Nt5dc3, 5'-nucleotidase domain-containing protein 3, Mus musculus

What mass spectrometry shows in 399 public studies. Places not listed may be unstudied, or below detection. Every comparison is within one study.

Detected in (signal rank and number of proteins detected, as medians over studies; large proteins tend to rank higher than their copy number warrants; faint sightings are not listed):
• cultured hippocampal neurons — no. 340 of 4400 (1 study)
• primary neurons — no. 570 of 9200 (1 study)
• hippocampus — no. 590 of 4200 (45 studies, middle half 490 to 1000)
• thalamus — no. 880 of 8800 (1 study)
• mixed forebrain culture — no. 560 of 3300 (1 study)
• cortical cultures — no. 660 of 4200 (1 study)
• cortical cultures (Mus musculus with Human alphaherpesvirus 1) — no. 670 of 4100 (1 study)
• hippocampal graft (Homo sapiens with Mus musculus) — no. 940 of 7600 (1 study)
• nucleus accumbens — no. 900 of 5400 (1 study)
• Hepa 1-6 cells — no. 1100 of 7800 (1 study)
• hippocampal neurons — no. 1200 of 7300 (2 studies, 860 to 1400)
• rectus femoris muscle — no. 700 of 2700 (1 study)
• NSC-34 cells — no. 1200 of 6300 (1 study)
• forebrain excitatory neurons — no. 1000 of 4700 (1 study)
• hippocampal CA pyramidal cell layer — no. 940 of 3800 (1 study)
• brain — no. 1100 of 5000 (43 studies, middle half 920 to 1500)
• hippocampal slice culture — no. 670 of 1800 (1 study)
• cortico-hippocampal neurons — no. 1000 of 3800 (1 study)
• cortical neurons (Mus musculus with West Nile virus) — no. 1100 of 4800 (1 study)
• cerebral cortex — no. 1100 of 4500 (15 studies, middle half 910 to 1300)
• cortical neurons — no. 1200 of 5200 (8 studies, middle half 1100 to 1400)
• Purkinje cells — no. 870 of 2600 (1 study)
• heart left ventricle — no. 1200 of 4600 (4 studies, 640 to 1800)
• prefrontal cortex — no. 1300 of 5600 (4 studies, 1100 to 2600)
• cortex — no. 940 of 2500 (5 studies, 280 to 3900)
• N9 microglia — no. 1500 of 6300 (1 study)
• corpus callosum — no. 1400 of 5100 (2 studies, 760 to 2000)
• medial prefrontal cortex — no. 1000 of 2400 (1 study)
• gastrocnemius muscle — no. 1200 of 3400 (5 studies, 1100 to 1600)
• cardiomyocytes — no. 890 of 1800 (3 studies, 860 to 1200)
• Neuro-2a cells — no. 1800 of 7200 (2 studies, 1400 to 2200)
• right ventricle — no. 1600 of 4900 (3 studies, 1500 to 1900)
• skeletal muscle fibers — no. 1000 of 1800 (1 study)
• heart — no. 1500 of 3900 (29 studies, middle half 1200 to 1900)
• hypothalamus — no. 1600 of 5000 (8 studies, middle half 1300 to 1900)
• left ventricle — no. 1600 of 4900 (4 studies, 1100 to 2200)
• dentate gyrus granule cell layer — no. 1400 of 3700 (1 study)
• muscle-tendon junction — no. 1400 of 3400 (1 study)
• striatum — no. 1700 of 5400 (8 studies, middle half 1600 to 1900)
• left atrium — no. 1700 of 5300 (2 studies, 1500 to 2000)
• testis — no. 2200 of 8400 (3 studies, 1800 to 5800)
• muscle — no. 1400 of 3500 (1 study)
• dorsal root ganglion — no. 2200 of 7900 (3 studies, 1900 to 2600)
• brainstem — no. 1700 of 5000 (2 studies, 1600 to 1800)
• skeletal muscle — no. 1500 of 3600 (11 studies, middle half 1300 to 1900)
• quadriceps muscle — no. 1400 of 3100 (3 studies, 920 to 1500)
• soleus muscle — no. 1700 of 4800 (5 studies, 1300 to 2500)
• right atrium — no. 1800 of 5500 (2 studies, 1600 to 2100)
• heart infarct border zone — no. 1400 of 2900 (1 study)
• tenocytes — no. 2000 of 6200 (1 study)
• lung fibroblasts — no. 2100 of 7100 (1 study)
• small intestine — no. 2200 of 6900 (1 study)
• cortical astrocytes — no. 2100 of 6500 (1 study)
• C2C12 cells — no. 2100 of 6100 (2 studies)
• podocytes — no. 2400 of 7400 (1 study)
• motor cortex — no. 1200 of 2100 (1 study)
• MH22a cells — no. 2200 of 6300 (1 study)
• cerebellum — no. 2100 of 5500 (9 studies, middle half 1800 to 2200)
• LLC cells — no. 2100 of 5500 (1 study)
• KPK cells — no. 1700 of 3700 (1 study)
• ventral tegmental area — no. 1600 of 3200 (1 study)
• dentate gyrus — no. 1800 of 3800 (2 studies, 740 to 2800)
• lymph node fibroblastic reticular cells — no. 1500 of 2800 (1 study)
• frontal cortex — no. 2100 of 5400 (2 studies, 1900 to 2400)
• KP-1 cells — no. 1800 of 3600 (1 study)
• triceps brachii muscle — no. 1300 of 2000 (1 study)
• forebrain — no. 2600 of 7600 (1 study)
• spinal cord — no. 1800 of 3400 (4 studies, 1100 to 2200)
• tibialis anterior muscle — no. 1400 of 2000 (3 studies, 990 to 1500)
• midbrain — no. 2200 of 5100 (1 study)
• hepatoma cells — no. 2900 of 8600 (1 study)
• diaphragm — no. 2500 of 6100 (1 study)
• fibroblasts — no. 2600 of 6400 (2 studies, 2200 to 2900)
• iKras PDAC cells — no. 2300 of 5100 (1 study)
• C2C12 myotubes — no. 2000 of 3800 (3 studies, 1300 to 2400)
• MIN6 cells — no. 3000 of 8300 (1 study)
• embryonic fibroblasts — no. 2700 of 6800 (13 studies, middle half 2400 to 3200)
• tendon — no. 2000 of 3600 (1 study)
• neural retina — no. 2600 of 6200 (2 studies, 2200 to 3000)
• pancreatic islets — no. 2800 of 7200 (4 studies, 1700 to 3500)
• primary myoblasts — no. 2400 of 5000 (2 studies, 2200 to 2600)
• B16-F10 cells — no. 3000 of 7400 (1 study)
• Y1 cells — no. 2100 of 3400 (1 study)
• reprogrammed hepatocytes — no. 2200 of 3800 (1 study)
• retina — no. 2800 of 5900 (6 studies, 2100 to 4000)
• IMG microglial cells — no. 3200 of 7700 (2 studies, 3100 to 3400)
• colon epithelial cells — no. 2900 of 6200 (2 studies, 2600 to 3200)
• GT1-7 cells — no. 2400 of 4200 (1 study)
• NIH-3T3 cells — no. 2900 of 5700 (5 studies, 1300 to 3900)
• microglia — no. 2900 of 5800 (3 studies, 1800 to 3900)
• hepatocytes — no. 3300 of 7100 (2 studies, 3000 to 3600)
• sperm — no. 2500 of 4200 (1 study)
• LM3 cells — no. 3000 of 5800 (1 study)
• MEF cells — no. 2800 of 5100 (1 study)
• neuroblastoma tumor — no. 3600 of 8200 (2 studies, 2300 to 5000)
• ML-1 cells — no. 3300 of 7000 (1 study)
• pluripotent stem cells — no. 3300 of 7000 (1 study)
• brain endothelial cells — no. 3500 of 7200 (1 study)
• spinal cord neural stem cells — no. 3000 of 5400 (1 study)
• colon — no. 3700 of 8200 (4 studies, 2900 to 5600)
• activated CD4+ T cells — no. 2800 of 4400 (1 study)
• stomach — no. 3700 of 7700 (3 studies, 3700 to 5500)
• BV-2 cells — no. 3700 of 7100 (2 studies, 3400 to 4000)
• Ba/F3 cells — no. 3300 of 5700 (1 study)
• pericytes — no. 3100 of 5000 (1 study)
• immortalized bone marrow-derived macrophages — no. 3500 of 6300 (1 study)
• activated B cells — no. 3900 of 7800 (2 studies, 3600 to 4300)
• RAW264.7 cells — no. 3400 of 5700 (2 studies, 2800 to 4000)
• liver — no. 3800 of 7000 (18 studies, middle half 2900 to 4100)
• small cell lung cancer cells — no. 3400 of 5700 (1 study)
• colon epithelium (Mus musculus with Citrobacter rodentium) — no. 3600 of 6300 (1 study)
• spleen — no. 4300 of 8800 (2 studies, 4100 to 4400)
• CD8+ T cells — no. 3900 of 7200 (6 studies, 2000 to 5100)
• astrocytes — no. 3800 of 6800 (2 studies, 3600 to 4000)
• pancreatic cancer cells — no. 3900 of 7100 (1 study)
• pancreatic cancer organoids — no. 3300 of 5100 (1 study)
• mIMCD3 cells — no. 3500 of 5400 (1 study)
• kidney — no. 4200 of 7900 (3 studies, 3400 to 4800)
• spinal cord stem cell cultures — no. 4200 of 7700 (1 study)
• thoracic aorta — no. 4300 of 7900 (1 study)
• embryonic stem cells — no. 4000 of 6800 (4 studies, 2200 to 5100)
• sciatic nerve — no. 4200 of 7000 (3 studies, 3900 to 4400)
• spinal cord macrophages — no. 4600 of 8400 (1 study)
• proximal colon — no. 3900 of 5900 (1 study)
• cancer-associated fibroblasts — no. 3700 of 5500 (1 study)
• preosteoclasts — no. 3800 of 5600 (1 study)
• distal colon — no. 3900 of 6000 (1 study)
• CD4+ T cells — no. 4400 of 7200 (2 studies, 4300 to 4500)
• large intestine — no. 4400 of 7300 (1 study)
• cultured microglia — no. 4400 of 7000 (1 study)
• hematopoietic progenitor cells — no. 4200 of 6600 (1 study)
• cytotoxic T cells — no. 4200 of 6000 (1 study)
• bone marrow-derived macrophages — no. 4500 of 7100 (4 studies, 2000 to 5200)
• lung — no. 5200 of 9100 (3 studies, 4100 to 6000)
• lymph node T cells — no. 4500 of 7000 (1 study)
• splenic red pulp macrophages — no. 4400 of 6400 (1 study)
• Th2 cells — no. 4600 of 7100 (1 study)
• jejunum — no. 4900 of 7600 (2 studies, 3400 to 6500)
• gonadal white adipocytes — no. 5000 of 7600 (1 study)
• ovary — no. 5200 of 7900 (1 study)
• glomeruli — no. 6100 of 9700 (1 study)

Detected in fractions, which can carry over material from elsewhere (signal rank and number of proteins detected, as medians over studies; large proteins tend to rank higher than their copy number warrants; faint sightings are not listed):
• hippocampus, FACS-sorted mossy fiber synaptosomes — no. 270 of 2400 (1 study)
• cerebral cortex, synaptoneurosomes — no. 510 of 8600 (1 study)
• hippocampus, P2 membrane fraction — no. 320 of 2900 (1 study)
• small intestinal epithelial cells, membranes — no. 570 of 6400 (1 study)
• hippocampus, synaptosomes — no. 450 of 3900 (6 studies, 66 to 750)
• striatum, synaptic mitochondria — no. 240 of 1000 (1 study)
• heart, mitochondria — no. 430 of 3000 (1 study)
• cortical neuron soma, soma — no. 610 of 5800 (1 study)
• gastrocnemius muscle, soluble fraction — no. 540 of 4300 (1 study)
• cerebellar neurons, axons — no. 290 of 1100 (1 study)
• brain, mitochondria — no. 430 of 2400 (3 studies, 190 to 460)
• synaptosomes — no. 460 of 2300 (2 studies, 370 to 550)
• brain, membranes — no. 620 of 3900 (3 studies, 480 to 980)
• brain, synaptic vesicles — no. 560 of 3100 (1 study)
• cerebral cortex, synaptosomes — no. 820 of 6400 (2 studies, 560 to 1100)
• mesothelial cells, membranes — no. 880 of 6000 (1 study)
• heart left ventricle, soluble fraction — no. 730 of 3800 (1 study)
• cortical neuron neurites, neurites — no. 810 of 4500 (1 study)
• hepatic stellate cells, membranes — no. 770 of 3900 (1 study)
• brain, synaptoneurosomes — no. 840 of 4300 (1 study)
• bone marrow, membranes — no. 1400 of 8900 (1 study)
• striatum synaptosomes, synaptosomes — no. 750 of 2500 (1 study)
• frontal cortex, synaptosomes — no. 850 of 3100 (1 study)
• striatum, synaptosomes — no. 1400 of 7800 (1 study)
• embryonic fibroblasts, membranes — no. 1100 of 3700 (1 study)
• C2C12 cells, cytoplasm — no. 1800 of 6900 (1 study)
• cerebral cortex, cytosol — no. 2000 of 8200 (1 study)
• hippocampus, cytosol — no. 2000 of 7800 (1 study)

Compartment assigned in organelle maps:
• mitochondrion — cortical neurons, primary neurons, liver, RAW264.7 cells

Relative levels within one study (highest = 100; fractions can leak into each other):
• brain 100, liver 28, kidney 19
• skeletal muscle 100, muscle-tendon junction 60, tendon 38
• BV-2 cells 100, cultured microglia 40, microglia 2
• hippocampus 100, cerebral cortex 57, cerebellum 43
• brain 100, liver 32, kidney 24
• brain 100, skeletal muscle 72, heart 61, stomach 17, down to bone marrow 7
• dorsal spinal cord 100, dorsal root ganglion 60, sciatic nerve 23
• hippocampus 100, septum 69, striatum 48, frontal cortex 43, down to cerebellum 29
• fractions of 4T1 cells: motile vesicles 100, blebbisomes 26, 2800 g pellet 8, large extracellular vesicles 2

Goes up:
• LPS + IL-4 stimulation vs naive, in primary B cells from mouse lymph nodes, activated in culture: 2.4-fold (n=3)
• activated vs naive, in primary B cells from mouse lymph nodes: 6-fold (n=3)
• LPS and IL-4 (24 h) vs naive, in CD19+ B cells sorted from lymph nodes of adult C57BL/6 mice: 3-fold (n=3)
• anti-CD40 (40 h) vs naive, in B cells purified from lymph nodes of adult C57BL/6 mice: 2.3-fold (n=3)
• anti-CD40 + IL-4 (40 h) vs naive, in B cells purified from lymph nodes of adult C57BL/6 mice: 2.5-fold (n=3)
• anti-IgM (40 h) vs naive, in B cells purified from lymph nodes of adult C57BL/6 mice: 4.6-fold (n=3)
• anti-IgM + anti-CD40 (40 h) vs naive, in B cells purified from lymph nodes of adult C57BL/6 mice: 3.8-fold (n=3); this study has 2 more such comparisons
• GATA-2 -77 enhancer mutant vs wild type, in FACS-sorted blood progenitor cells from mice: 1.7-fold (n=3)
• CD3/CD28 activation for 24 h vs non-stimulated, empty vector, in primary CD4+ T cells from mice transduced with an empty vector: 2.6-fold (n=4)
• CD3/CD28 activation for 48 h vs non-stimulated, empty vector, in primary CD4+ T cells from mice transduced with an empty vector: 3.3-fold (n=4)
• CD3/CD28 stimulation for 48 h vs not stimulated, Foxk1 knockout, in CD8+ T cells from wild-type mice: 2.3-fold (n=4)
• CYLD-deficient vs wild-type, day 3 of reprogramming, in mouse embryonic fibroblasts and early iPSC colonies during reprogramming with Yamanaka factors: 1.8-fold (n=3)
• CYLD-deficient vs wild-type, day 4 of reprogramming, in mouse embryonic fibroblasts and early iPSC colonies during reprogramming with Yamanaka factors: 1.6-fold (n=3)
• day 3 vs day 0 of reprogramming, wild-type, in mouse embryonic fibroblasts and early iPSC colonies during reprogramming with Yamanaka factors: 2.5-fold (n=3)
• day 3 vs day 0 of reprogramming, CYLD-deficient, in mouse embryonic fibroblasts and early iPSC colonies during reprogramming with Yamanaka factors: 3.7-fold (n=3)
• 2i + LIF medium vs serum + LIF medium, in 46C mouse embryonic stem cells: 2.7-fold (n=2)
• Polrmt knockout vs control, in Percoll-purified mitochondria from hearts of mice: 1.5-fold (n=9)
• ischemia-reperfusion injury vs sham, both on control diet, in kidney of male mice: 1.6-fold (n=3)
• 4 weeks vs 1 week of age, in liver of C57BL/6J mice: 2.5-fold (n=10)
• liver-specific Lonp1 knockout vs wild type, in liver of mice: 3.5-fold (n=3)
• Neisseria OMVs (50 µg/mL, 24 h) vs PBS, in mouse macrophages in culture: 1.6-fold (n=3)
• osmotic stress (sucrose 450 mosm/L, 24 h) vs control medium, both mock transfected, in mouse embryonic fibroblast (MEF) cells: 2-fold (n=5)
• osmotic stress (sucrose 450 mosm/L, 24 h) vs control medium, both Bpgm knockdown, in mouse embryonic fibroblast (MEF) cells: 2-fold (n=5)
• siRNA knockdown vs negative control siRNA, in cultured NG2-positive pericytes from mouse skin: 1.6-fold (n=3)
• early pachytene vs zygotene spermatocytes, in sorted male germ cells from mouse testis: 1.6-fold (n=3)
• Mov10l1 conditional knockout vs littermate control, in testes of adult mice: 6.8-fold (n=5)
• NHWD870 (4 mg/kg, 3 weeks) vs untreated, in testis of six-week-old male C57 mice: 1.5-fold (n=3)

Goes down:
• aged vs postnatal day 25, in brain of mice: 5.7-fold (n=3)
• Usp30 knockout vs wild type, IL-2 maintained, in in vitro activated cytotoxic T lymphocytes from mouse, maintained in IL-2: 4.9-fold (n=4)
• Usp30 knockout vs wild type, both restimulated with anti-CD3 for 4.5 h, in in vitro activated cytotoxic T lymphocytes from mouse, maintained in IL-2: 2.8-fold (n=4)
• 24 h of epiblast-like cell induction vs untreated, in mouse embryonic stem cells (E14TG2a) differentiated towards epiblast-like cells: 2-fold (n=4)
• 48 h of epiblast-like cell induction vs untreated, in mouse embryonic stem cells (E14TG2a) differentiated towards epiblast-like cells: 4.5-fold (n=4)
• 72 h of epiblast-like cell induction vs untreated, in mouse embryonic stem cells (E14TG2a) differentiated towards epiblast-like cells: 4.9-fold (n=4)
• heterozygous Chchd10 mutant knock-in vs wild type, in heart tissue of mice: 1.4-fold (n=4)
• Rbm20 R636Q knock-in vs wild type, in NP-40 soluble fraction of left ventricles of 14-17 week old mice: 1.4-fold (n=6)
• 4F mini-oocytes (day 21) vs in vivo fully grown oocytes, in oocyte-like cells (mini-oocytes) induced in culture from mouse embryonic stem cells vs fully grown oocytes collected from ovaries of mice: 2-fold (n=3)
• Pkp2 conditional knockout vs control, in right ventricle of mice: 1.4-fold (n=5)

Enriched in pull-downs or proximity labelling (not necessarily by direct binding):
• astrocyte TurboID endfoot pull-down vs tdTomato control pull-down, both LPS-injected, in streptavidin pull-downs of biotinylated proteins from isolated cortical blood vessels of adult mice with astrocyte-specific AAV expression: 3.3-fold (n=3)
• Twinkle-APEX2 vs empty vector, in APEX2 proximity-labelling streptavidin pull-downs from mouse C2C12 myoblasts: quantified only in Twinkle-APEX2 (n=3)
• Twinkle-K320E-APEX2 vs empty vector, in APEX2 proximity-labelling streptavidin pull-downs from mouse C2C12 myoblasts: quantified only in K320E-APEX2 (n=3)

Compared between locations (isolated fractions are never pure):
• MoVes vs large EVs, in extracellular vesicles from mouse 4T1 breast cancer cells: 49-fold higher (n=3)
• brain capillary fraction vs whole brain lysate, in Mus musculus: 3.3-fold lower (n=4)
• isolated brain endothelial cells vs full brain tissue, in Mus musculus: 7.3-fold lower (n=4)
• dentate gyrus granule cells vs CA pyramidal cells, in Mus musculus: 1.7-fold lower (n=2)
• dorsal spinal cord vs dorsal root ganglia, in Mus musculus: 1.7-fold higher (n=6)
• heart vs skeletal muscle mitochondria, fed, in Mus musculus mitochondria: 9.6-fold lower (n=5)
• hippocampus vs cerebral cortex, in Mus musculus: 1.9-fold higher (n=16)
• kidney vs brain, in Mus musculus: 5.4-fold lower (n=2)
• kidney vs brain, in Mus musculus: 4.3-fold lower (n=2)
• liver vs brain, in Mus musculus: 3.6-fold lower (n=2)
• liver vs brain, in Mus musculus: 3.2-fold lower (n=2)
• right atrium vs right ventricle, in heart tissue of mice: 1.9-fold lower (n=3)
• tendon vs central muscle, in soleus muscle of mice, dissected into parts: 2.7-fold lower (n=4)